NCU08663, 60S ribosomal export protein NMD3 in Neurospora crassa

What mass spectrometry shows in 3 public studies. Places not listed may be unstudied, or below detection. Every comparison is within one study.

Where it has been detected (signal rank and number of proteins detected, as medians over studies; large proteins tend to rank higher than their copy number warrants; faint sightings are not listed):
  cultured cells	no. 1100 of 3200 (2 studies, 830 to 1400)
  conidia	no. 1400 of 3600 (1 study)
  mycelium	no. 1600 of 3600 (1 study)